# HPM1, Histidine protein methyltransferase 1, Saccharomyces cerevisiae [P40481]

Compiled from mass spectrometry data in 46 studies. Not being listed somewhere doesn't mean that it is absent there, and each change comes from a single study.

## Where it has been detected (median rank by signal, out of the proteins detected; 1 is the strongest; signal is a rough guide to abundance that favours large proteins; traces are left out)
* cultured cells  #1900 of 3600 (45 studies, middle half 1500 to 2400)

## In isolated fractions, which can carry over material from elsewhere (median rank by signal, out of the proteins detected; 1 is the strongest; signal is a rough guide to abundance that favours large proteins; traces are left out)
* cultured cells, soluble fraction  #750 of 2700 (1 study)

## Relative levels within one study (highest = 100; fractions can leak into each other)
* fractions of cultured cells: cytosol 100, 24,000 g pellet 23, 12,000 g pellet 23, 3,000 g pellet 19, down to 78,000 g pellet 16

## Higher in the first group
* 42 °C for 60 min vs 25 °C, Hsf1-depleted Msn2/4-deleted cells — Saccharomyces cerevisiae cells — 9x (n=3)
* 2 h recovery vs YPE growth, wild type — Saccharomyces cerevisiae cells — 1.7x (n=3)
* desiccated and rehydrated soluble fraction vs total lysate — clarified lysate of Saccharomyces cerevisiae BY4742 cells from log-phase culture — 1.6x (n=3)

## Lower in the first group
* tunicamycin (4 h) vs untreated — wild-type Saccharomyces cerevisiae cells grown in SCD medium — 2x (n=4)
* tunicamycin (4 h) vs untreated, in rpn4 deletion cells — wild-type Saccharomyces cerevisiae cells grown in SCD medium — 1.6x (n=4)
* ethanol vs glucose as carbon source, wild type — Saccharomyces cerevisiae cells — 1.6x (n=4)